Candida albicans FESUR1 Fesur1p [Q5ADP7]

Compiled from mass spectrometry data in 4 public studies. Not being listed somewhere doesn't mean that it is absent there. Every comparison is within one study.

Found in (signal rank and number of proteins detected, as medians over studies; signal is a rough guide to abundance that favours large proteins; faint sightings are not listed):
cultured cells | no. 930 of 3800 (2 studies, 530 to 1300)
bone marrow-derived macrophages (Mus musculus with Candida albicans) | no. 4100 of 9300 (1 study)

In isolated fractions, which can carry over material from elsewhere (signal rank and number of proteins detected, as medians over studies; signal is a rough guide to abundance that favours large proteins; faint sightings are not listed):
cultured cells, mitochondria | no. 360 of 2000 (1 study)

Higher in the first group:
Candida albicans SC5314 cells; Spider medium vs YNB minimal medium: 1.9× (n=4)